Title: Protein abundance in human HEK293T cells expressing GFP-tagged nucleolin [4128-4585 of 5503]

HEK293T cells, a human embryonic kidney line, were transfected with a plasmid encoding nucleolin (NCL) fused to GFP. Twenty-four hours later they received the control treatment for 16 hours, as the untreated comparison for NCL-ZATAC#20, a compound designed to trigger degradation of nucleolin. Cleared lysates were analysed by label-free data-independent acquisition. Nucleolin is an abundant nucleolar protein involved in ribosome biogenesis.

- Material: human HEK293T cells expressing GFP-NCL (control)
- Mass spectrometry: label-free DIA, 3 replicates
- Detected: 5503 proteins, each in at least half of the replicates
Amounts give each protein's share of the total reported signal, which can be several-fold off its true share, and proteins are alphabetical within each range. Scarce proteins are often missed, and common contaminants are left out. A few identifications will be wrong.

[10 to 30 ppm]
Gene name	Protein name
AACS	Acetoacetyl-CoA synthetase
AAK1	AP2-associated protein kinase 1
ACOT8	Acyl-coenzyme A thioesterase 8
ACOX3	Peroxisomal acyl-coenzyme A oxidase 3
ACSF2	Medium-chain acyl-CoA ligase ACSF2, mitochondrial
ACSF3	Malonate--CoA ligase ACSF3, mitochondrial
ACTR1B	Beta-centractin
ADA	Adenosine deaminase
AGTPBP1	Cytosolic carboxypeptidase 1
AKAP13	A-kinase anchor protein 13
AKT2	RAC-beta serine/threonine-protein kinase
ALDH16A1	Aldehyde dehydrogenase family 16 member A1
ALG11	GDP-Man:Man(3)GlcNAc(2)-PP-Dol alpha-1,2-mannosyltransferase
ALG6	Dolichyl pyrophosphate Man9GlcNAc2 alpha-1,3-glucosyltransferase
ALKBH1	Nucleic acid dioxygenase ALKBH1
AMPH	Amphiphysin
ANAPC5	Anaphase-promoting complex subunit 5
ANK2	Ankyrin-2
ANXA1	Annexin A1
AP1G2	AP-1 complex subunit gamma-like 2
AP4M1	AP-4 complex subunit mu-1
AP5B1	AP-5 complex subunit beta-1
APAF1	Apoptotic protease-activating factor 1
APP	Amyloid-beta precursor protein
ARHGAP5	Rho GTPase-activating protein 5
ARHGAP8	Rho GTPase-activating protein 8
ARHGEF18	Rho guanine nucleotide exchange factor 18
ARHGEF26	Rho guanine nucleotide exchange factor 26
ARHGEF40	Rho guanine nucleotide exchange factor 40
ARHGEF6	Rho guanine nucleotide exchange factor 6
ARID1B	AT-rich interactive domain-containing protein 1B
ARID2	AT-rich interactive domain-containing protein 2
ARPC1B	Actin-related protein 2/3 complex subunit 1B
ARRB1	Beta-arrestin-1
ARSB	Arylsulfatase B
AS3MT	Arsenite methyltransferase
ASPSCR1	Tether containing UBX domain for GLUT4
ATG2B	Autophagy-related protein 2 homolog B
ATG5	Autophagy protein 5
ATG7	Ubiquitin-like modifier-activating enzyme ATG7
ATM	Serine-protein kinase ATM
ATP11C	Phospholipid-transporting ATPase IG
ATP7B	Copper-transporting ATPase 2
ATRIP	ATR-interacting protein
ATXN3	Ataxin-3
AVL9	Late secretory pathway protein AVL9 homolog
BBX	HMG box transcription factor BBX
BCHE	Cholinesterase
BCKDK	Branched-chain alpha-ketoacid dehydrogenase kinase
BCORL1	BCL-6 corepressor-like protein 1
BIRC2	Baculoviral IAP repeat-containing protein 2
BLOC1S1	Biogenesis of lysosome-related organelles complex 1 subunit 1
BRCA1	Breast cancer type 1 susceptibility protein
BRD3	Bromodomain-containing protein 3
BRD7	Bromodomain-containing protein 7
BRMS1L	Breast cancer metastasis-suppressor 1-like protein
BTD	Biotinidase
BUD13	BUD13 homolog
C12orf57	Protein C10
C6orf89	Bombesin receptor-activated protein C6orf89
CAMSAP3	Calmodulin-regulated spectrin-associated protein 3
CAP2	Adenylyl cyclase-associated protein 2
CASKIN2	Caskin-2
CBR4	3-oxoacyl-[acyl-carrier-protein] reductase
CBX2	Chromobox protein homolog 2
CCDC85C	Coiled-coil domain-containing protein 85C
CCDC88A	Girdin
CCDC9	Coiled-coil domain-containing protein 9
CCNC	Cyclin-C
CD151	CD151 antigen
CD99	CD99 antigen
CDC42BPA	Serine/threonine-protein kinase MRCK alpha
CDC6	Cell division control protein 6 homolog
CDC7	Cell division cycle 7-related protein kinase
CDK16	Cyclin-dependent kinase 16
CDK8/CDK19	Cyclin-dependent kinase 8
CENPB	Major centromere autoantigen B
CENPM	Centromere protein M
CENPT	Centromere protein T
CEP350	Centrosome-associated protein 350
CEP85	Centrosomal protein of 85 kDa
CETN2	Centrin-2
CFAP20	Cilia- and flagella-associated protein 20
CHCHD4	Mitochondrial intermembrane space import and assembly protein 40
CHID1	Chitinase domain-containing protein 1
CHPF	Chondroitin sulfate synthase 2
CIZ1	Cip1-interacting zinc finger protein
CLCN7	H(+)/Cl(-) exchange transporter 7
CLIP1	CAP-Gly domain-containing linker protein 1
CLK3	Dual specificity protein kinase CLK3
CLSPN	Claspin
CLTB	Clathrin light chain B
COG1	Conserved oligomeric Golgi complex subunit 1
COG2	Conserved oligomeric Golgi complex subunit 2
COL6A1	Collagen alpha-1(VI) chain
COMMD4	COMM domain-containing protein 4
CPNE2	Copine-2
CREB1	Cyclic AMP-responsive element-binding protein 1
CRTC2	CREB-regulated transcription coactivator 2
CRTC3	CREB-regulated transcription coactivator 3
CSNK1G2	Casein kinase I isoform gamma-2
CTCF	Transcriptional repressor CTCF
CTDP1	RNA polymerase II subunit A C-terminal domain phosphatase
CTNNAL1	Alpha-catulin
CTSL	Procathepsin L
CYFIP2	Cytoplasmic FMR1-interacting protein 2
D2HGDH	D-2-hydroxyglutarate dehydrogenase, mitochondrial
DCAF10	DDB1- and CUL4-associated factor 10
DCUN1D1	DCN1-like protein 1
DDAH2	Putative hydrolase DDAH2
DENND4A	C-myc promoter-binding protein
DENND4C	DENN domain-containing protein 4C
DEPDC1B	DEP domain-containing protein 1B
DESI1	Desumoylating isopeptidase 1
DGCR8	Microprocessor complex subunit DGCR8
DHRS1	Dehydrogenase/reductase SDR family member 1
DHTKD1	2-oxoadipate dehydrogenase complex component E1
DIAPH3	Protein diaphanous homolog 3
DMAP1	DNA methyltransferase 1-associated protein 1
DNLZ	DNL-type zinc finger protein
DPH6	Diphthine--ammonia ligase
DPY19L1	Protein C-mannosyl-transferase DPY19L1
DPYSL4	Dihydropyrimidinase-related protein 4
DUS1L	tRNA-dihydrouridine(16/17) synthase [NAD(P)(+)]-like
DYNC2I1	Cytoplasmic dynein 2 intermediate chain 1
DYNC2I2	Cytoplasmic dynein 2 intermediate chain 2
DYNC2LI1	Cytoplasmic dynein 2 light intermediate chain 1
EAF1	ELL-associated factor 1
EAPP	E2F-associated phosphoprotein
ECE1	Endothelin-converting enzyme 1
EEF1AKMT4	EEF1A lysine methyltransferase 4
EEF2K	Eukaryotic elongation factor 2 kinase
EFR3A	Protein EFR3 homolog A
ELMO2	Engulfment and cell motility protein 2
EMC4	ER membrane protein complex subunit 4
ENPP4	Bis(5'-adenosyl)-triphosphatase ENPP4
EP400	E1A-binding protein p400
EPHA2	Ephrin type-A receptor 2
EPS8	Epidermal growth factor receptor kinase substrate 8
ERAP1	Endoplasmic reticulum aminopeptidase 1
ERICH1	Glutamate-rich protein 1
ESS2	Splicing factor ESS-2 homolog
EVI5	Ecotropic viral integration site 5 protein homolog
EXT2	Exostosin-2
EYA3	Protein phosphatase EYA3
FAM118B	Protein FAM118B
FAM83D	Protein FAM83D
FBLN1	Fibulin-1
FBRS	Probable fibrosin-1
FBXL12	F-box/LRR-repeat protein 12
FBXL18	F-box/LRR-repeat protein 18
FCF1	rRNA-processing protein FCF1 homolog
FLCN	Folliculin
FMC1	Protein FMC1 homolog
FNDC3A	Fibronectin type-III domain-containing protein 3A
FOXC1	Forkhead box protein C1
FOXK2	Forkhead box protein K2
FPGS	Folylpolyglutamate synthase, mitochondrial
GAN	Gigaxonin
GATAD2B	Transcriptional repressor p66-beta
GGA1	ADP-ribosylation factor-binding protein GGA1
GLT8D1	Glycosyltransferase 8 domain-containing protein 1
GNAQ	Guanine nucleotide-binding protein G(q) subunit alpha
GNB1L	Guanine nucleotide-binding protein subunit beta-like protein 1
GPATCH8	G patch domain-containing protein 8
GPCPD1	Glycerophosphocholine phosphodiesterase GPCPD1
GRB10	Growth factor receptor-bound protein 10
GRK2	Beta-adrenergic receptor kinase 1
GTF2E2	Transcription initiation factor IIE subunit beta
GTF2H4	General transcription factor IIH subunit 4
GTPBP2	GTP-binding protein 2
GTPBP6	Putative GTP-binding protein 6
GUK1	Guanylate kinase
H1-6	Histone H1t
HAUS1	HAUS augmin-like complex subunit 1
HDAC3	Histone deacetylase 3
HEATR5A	HEAT repeat-containing protein 5A
HERC5	E3 ISG15--protein ligase HERC5
HIC2	Hypermethylated in cancer 2 protein
HLA-A	HLA class I histocompatibility antigen, A alpha chain
HLCS	Biotin--protein ligase
HMCES	Abasic site processing protein HMCES
HMG20B	SWI/SNF-related matrix-associated actin-dependent regulator of chromatin subfamily E member 1-related
HPCAL1	Hippocalcin-like protein 1
HPS5	BLOC-2 complex member HPS5
HUS1	Checkpoint protein HUS1
IFT56	Intraflagellar transport protein 56
IFT80	Intraflagellar transport protein 80 homolog
IKBKG	NF-kappa-B essential modulator
INPP5K	Inositol polyphosphate 5-phosphatase K
INTS10	Integrator complex subunit 10
INTS8	Integrator complex subunit 8
IQCB1	IQ calmodulin-binding motif-containing protein 1
IRF3	Interferon regulatory factor 3
ITGA2	Integrin alpha-2
ITGA6	Integrin alpha-6
ITPR2	Inositol 1,4,5-trisphosphate-gated calcium channel ITPR2
KDM4B	Lysine-specific demethylase 4B
KHK	Ketohexokinase
KIAA1671	Uncharacterized protein KIAA1671
KIF20B	Kinesin-like protein KIF20B
KLHL7	Kelch-like protein 7
KLHL9	Kelch-like protein 9
LACTB	Serine beta-lactamase-like protein LACTB, mitochondrial
LDLR	Low-density lipoprotein receptor
LGALS7	Galectin-7
LMAN2L	VIP36-like protein
LRRC1	Leucine-rich repeat-containing protein 1
LRRC14	Leucine-rich repeat-containing protein 14
LRRC41	Leucine-rich repeat-containing protein 41
LRRC57	Leucine-rich repeat-containing protein 57
LYPLAL1	Lysophospholipase-like protein 1
LYRM2	LYR motif-containing protein 2
MACROD1	ADP-ribose glycohydrolase MACROD1
MAGED4	Melanoma-associated antigen D4
MAP7	Ensconsin
MAPK12	Mitogen-activated protein kinase 12
MAPK8	Mitogen-activated protein kinase 8
MARF1	Meiosis regulator and mRNA stability factor 1
MARK1	Serine/threonine-protein kinase MARK1
MCAM	Cell surface glycoprotein MUC18
MECP2	Methyl-CpG-binding protein 2
MED14	Mediator of RNA polymerase II transcription subunit 14
MED27	Mediator of RNA polymerase II transcription subunit 27
MED4	Mediator of RNA polymerase II transcription subunit 4
METTL17	Ribosome assembly protein METTL17, mitochondrial
METTL26	Methyltransferase-like 26
MFSD10	Major facilitator superfamily domain-containing protein 10
MGAT1	Alpha-1,3-mannosyl-glycoprotein 2-beta-N-acetylglucosaminyltransferase
MIA2	Melanoma inhibitory activity protein 2
MICAL3	[F-actin]-monooxygenase MICAL3
MINPP1	Multiple inositol polyphosphate phosphatase 1
MLLT11	Protein AF1q
MLST8	Target of rapamycin complex subunit LST8
MMADHC	Cobalamin trafficking protein CblD
MMS22L	Protein MMS22-like
MORC2	ATPase MORC2
MOSPD2	Motile sperm domain-containing protein 2
MPC2	Mitochondrial pyruvate carrier 2
MPRIP	Myosin phosphatase Rho-interacting protein
MRPL42	Large ribosomal subunit protein mL42
MRPS10	Small ribosomal subunit protein uS10m
MT-ND5	NADH-ubiquinone oxidoreductase chain 5
MTFR1L	Mitochondrial fission regulator 1-like
MTHFR	Methylenetetrahydrofolate reductase (NADPH)
MTM1	Myotubularin
MTMR14	Phosphatidylinositol-3,5-bisphosphate 3-phosphatase MTMR14
MTMR3	Phosphatidylinositol-3,5-bisphosphate 3-phosphatase MTMR3
MTMR6	Phosphatidylinositol-3,5-bisphosphate 3-phosphatase MTMR6
MTO1	5-taurinomethyluridine-[tRNA] synthase subunit MTO1, mitochondrial
MYH14	Myosin-14
NAA16	N-alpha-acetyltransferase 16, NatA auxiliary subunit
NAA35	N-alpha-acetyltransferase 35, NatC auxiliary subunit
NBAS	NBAS subunit of NRZ tethering complex
NCOA1	Nuclear receptor coactivator 1
NCOA3	Nuclear receptor coactivator 3
NDC80	Kinetochore protein NDC80 homolog
NEK3	Serine/threonine-protein kinase Nek3
NEK4	Serine/threonine-protein kinase Nek4
NEO1	Neogenin
NEPRO	Nucleolus and neural progenitor protein
NEURL4	Neuralized-like protein 4
NFIC	Nuclear factor 1 C-type
NFKB1	Nuclear factor NF-kappa-B p105 subunit
NFX1	Transcriptional repressor NF-X1
NKAP	NF-kappa-B-activating protein
NKIRAS2	NF-kappa-B inhibitor-interacting Ras-like protein 2
NOVA1/NOVA2	RNA-binding protein Nova-1
NSMCE3	Non-structural maintenance of chromosomes element 3 homolog
NT5C2	Cytosolic purine 5'-nucleotidase
NT5C3A	Cytosolic 5'-nucleotidase 3A
NUBP1	Cytosolic Fe-S cluster assembly factor NUBP1
NUCB1	Nucleobindin-1
NUDT19	Acyl-coenzyme A diphosphatase NUDT19
NUDT2	Bis(5'-nucleosyl)-tetraphosphatase [asymmetrical]
NUP37	Nucleoporin Nup37
OARD1	ADP-ribose glycohydrolase OARD1
OBI1	ORC ubiquitin ligase 1
ODR4	Protein odr-4 homolog
OTUD4	OTU domain-containing protein 4
PACC1	Proton-activated chloride channel
PALM2AKAP2	PALM2-AKAP2 fusion protein
PCDH7	Protocadherin-7
PCF11	Pre-mRNA cleavage complex 2 protein Pcf11
PCIF1	mRNA (2'-O-methyladenosine-N(6)-)-methyltransferase
PDK2	[Pyruvate dehydrogenase (acetyl-transferring)] kinase isozyme 2, mitochondrial
PEX14	Peroxisomal membrane protein PEX14
PEX16	Peroxisomal membrane protein PEX16
PEX19	Peroxisomal biogenesis factor 19
PEX3	Peroxisomal biogenesis factor 3
PFKFB3	6-phosphofructo-2-kinase/fructose-2,6-bisphosphatase 3
PHAF1	Phagosome assembly factor 1
PHC3	Polyhomeotic-like protein 3
PHF14	PHD finger protein 14
PHKG2	Phosphorylase b kinase gamma catalytic chain, liver/testis isoform
PHLDB1	Pleckstrin homology-like domain family B member 1
PHRF1	PHD and RING finger domain-containing protein 1
PIAS1	E3 SUMO-protein ligase PIAS1
PIKFYVE	1-phosphatidylinositol 3-phosphate 5-kinase
PIP4K2B	Phosphatidylinositol 5-phosphate 4-kinase type-2 beta
PJA2	E3 ubiquitin-protein ligase Praja-2
PKN3	Serine/threonine-protein kinase N3
PKP2	Plakophilin-2
PLEKHA5	Pleckstrin homology domain-containing family A member 5
PLXNB2	Plexin-B2
PMF1	Polyamine-modulated factor 1
PNPLA6	Patatin-like phospholipase domain-containing protein 6
POLR2J/POLR2J2/POLR2J3	DNA-directed RNA polymerase II subunit RPB11-a
PPM1E	Protein phosphatase 1E
PPOX	Protoporphyrinogen oxidase
PPP1R13L	RelA-associated inhibitor
PPP6R1	Serine/threonine-protein phosphatase 6 regulatory subunit 1
PPP6R2	Serine/threonine-protein phosphatase 6 regulatory subunit 2
PRKAB1	5'-AMP-activated protein kinase subunit beta-1
PRR14L	Protein PRR14L
PRXL2A	Peroxiredoxin-like 2A
PTCD1	Pentatricopeptide repeat-containing protein 1, mitochondrial
PTPRK	Receptor-type tyrosine-protein phosphatase kappa
PTRHD1	Putative peptidyl-tRNA hydrolase PTRHD1
PXDN	Peroxidasin homolog
PYROXD1	Pyridine nucleotide-disulfide oxidoreductase domain-containing protein 1
QSOX2	Sulfhydryl oxidase 2
RAB12	Ras-related protein Rab-12
RAB24	Ras-related protein Rab-24
RAB29	Ras-related protein Rab-7L1
RAB5B	Ras-related protein Rab-5B
RAD51	DNA repair protein RAD51 homolog 1
RALGAPA1	Ral GTPase-activating protein subunit alpha-1
RALGAPA2	Ral GTPase-activating protein subunit alpha-2
RALGAPB	Ral GTPase-activating protein subunit beta
RB1CC1	RB1-inducible coiled-coil protein 1
RBBP9	Serine hydrolase RBBP9
RBM24/RBM38	RNA-binding protein 24
RDH13	Retinol dehydrogenase 13
REEP5	Receptor expression-enhancing protein 5
REEP6	Receptor expression-enhancing protein 6
REXO2	Oligoribonuclease, mitochondrial
RHOT1	Mitochondrial Rho GTPase 1
RMC1	Regulator of MON1-CCZ1 complex
RNF114	E3 ubiquitin-protein ligase RNF114
RNF213	E3 ubiquitin-protein ligase RNF213
RNF220	E3 ubiquitin-protein ligase RNF220
RNF34	E3 ubiquitin-protein ligase RNF34
RPL36A	Large ribosomal subunit protein eL42
RPP25	Ribonuclease P protein subunit p25
RPS6KA5	Ribosomal protein S6 kinase alpha-5
RRAS	Ras-related protein R-Ras
RRN3	RNA polymerase I-specific transcription initiation factor RRN3
RRP8	Ribosomal RNA-processing protein 8
RSAD1	Radical S-adenosyl methionine domain-containing protein 1, mitochondrial
RSF1	Remodeling and spacing factor 1
RTL8C	Retrotransposon Gag-like protein 8C
S100A8	Protein S100-A8
SCAP	Sterol regulatory element-binding protein cleavage-activating protein
SCARF2	Scavenger receptor class F member 2
SCD5	Stearoyl-CoA desaturase 5
SCO2	Protein SCO2 homolog, mitochondrial
SCRN3	Secernin-3
SDK2	Protein sidekick-2
SELENOH	Selenoprotein H
SEPTIN10	Septin-10
SEPTIN3	Neuronal-specific septin-3
SEPTIN8	Septin-8
SFXN3	Sideroflexin-3
SHC1	SHC-transforming protein 1
SKA3	Spindle and kinetochore-associated protein 3
SLC12A4	Solute carrier family 12 member 4
SLC25A15	Mitochondrial ornithine transporter 1
SLC25A19	Mitochondrial thiamine pyrophosphate carrier
SLC25A33	Solute carrier family 25 member 33
SLC30A6	Zinc transporter 6
SLC33A1	Acetyl-coenzyme A transporter 1
SLC4A2	Anion exchange protein 2
SLC5A3	Sodium/myo-inositol cotransporter
SLC6A15	Sodium-dependent neutral amino acid transporter B(0)AT2
SMARCA2	SWI/SNF-related matrix-associated actin-dependent regulator of chromatin subfamily A member 2
SMCR8	Guanine nucleotide exchange protein SMCR8
SMG1	Serine/threonine-protein kinase SMG1
SMG5	Nonsense-mediated mRNA decay factor SMG5
SNAP47	Synaptosomal-associated protein 47
SNCB	Beta-synuclein
SNX33	Sorting nexin-33
SPAST	Spastin
SRXN1	Sulfiredoxin-1
STAU2	Double-stranded RNA-binding protein Staufen homolog 2
STK3	Serine/threonine-protein kinase 3
STK38L	Serine/threonine-protein kinase 38-like
SUGP1	SURP and G-patch domain-containing protein 1
SUN2	SUN domain-containing protein 2
SURF2	Surfeit locus protein 2
SUV39H1	Histone-lysine N-methyltransferase SUV39H1
SYNJ1	Synaptojanin-1
SYP	Synaptophysin
SYVN1	E3 ubiquitin-protein ligase synoviolin
TACC1	Transforming acidic coiled-coil-containing protein 1
TADA1	Transcriptional adapter 1
TAF4	Transcription initiation factor TFIID subunit 4
TAF6	Transcription initiation factor TFIID subunit 6
TANC2	Protein TANC2
TAP2	Antigen peptide transporter 2
TBC1D17	TBC1 domain family member 17
TBC1D24	TBC1 domain family member 24
TBC1D5	TBC1 domain family member 5
TDP1	Tyrosyl-DNA phosphodiesterase 1
TERF2	Telomeric repeat-binding factor 2
THADA	tRNA (32-2'-O)-methyltransferase regulator THADA
THNSL1	Threonine synthase-like 1
TIA1	Cytotoxic granule associated RNA binding protein TIA1
TIMMDC1	Complex I assembly factor TIMMDC1, mitochondrial
TM9SF1	Transmembrane 9 superfamily member 1
TMEM205	Transmembrane protein 205
TMEM87A	Transmembrane protein 87A
TMTC3	Protein O-mannosyl-transferase TMTC3
TOMM40L	Mitochondrial import receptor subunit TOM40B
TONSL	Tonsoku-like protein
TOR1AIP2	Torsin-1A-interacting protein 2
TP53BP2	Apoptosis-stimulating of p53 protein 2
TPPP3	Tubulin polymerization-promoting protein family member 3
TRADD	Tumor necrosis factor receptor type 1-associated DEATH domain protein
TRIM11	E3 ubiquitin-protein ligase TRIM11
TRIM41	E3 ubiquitin-protein ligase TRIM41
TRIM9	E3 ubiquitin-protein ligase TRIM9
TRIR	Telomerase RNA component interacting RNase
TRIT1	tRNA dimethylallyltransferase
TTC28	Tetratricopeptide repeat protein 28
TUT7	Terminal uridylyltransferase 7
UBP1	Upstream-binding protein 1
UBR1	E3 ubiquitin-protein ligase UBR1
ULK3	Serine/threonine-protein kinase ULK3
UQCRQ	Cytochrome b-c1 complex subunit 8
USP3	Ubiquitin carboxyl-terminal hydrolase 3
USP32	Ubiquitin carboxyl-terminal hydrolase 32
UTY/KDM6A	Histone demethylase UTY
VAC14	Protein VAC14 homolog
VARS2	Valine--tRNA ligase, mitochondrial
VPS11	Vacuolar protein sorting-associated protein 11 homolog
VRK2	Serine/threonine-protein kinase VRK2
VWA8	von Willebrand factor A domain-containing protein 8
WDR45B	WD repeat domain phosphoinositide-interacting protein 3
WDR47	WD repeat-containing protein 47
WDR7	WD repeat-containing protein 7
WDR74	WD repeat-containing protein 74
WDR89	WD repeat-containing protein 89
WIZ	Protein Wiz
WRAP73	WD repeat-containing protein WRAP73
WRN	Bifunctional 3'-5' exonuclease/ATP-dependent helicase WRN
YIF1B	Protein YIF1B
YPEL5	Protein yippee-like 5
ZCCHC17	Zinc finger CCHC domain-containing protein 17
ZCCHC9	Zinc finger CCHC domain-containing protein 9
ZFP36L2	mRNA decay activator protein ZFP36L2
ZFP91	E3 ubiquitin-protein ligase ZFP91
ZFYVE16	Zinc finger FYVE domain-containing protein 16
ZMYND8	MYND-type zinc finger-containing chromatin reader ZMYND8
ZNF148	Zinc finger protein 148
ZNF280C	Zinc finger protein 280C
ZNF346	Zinc finger protein 346
ZNHIT3	Zinc finger HIT domain-containing protein 3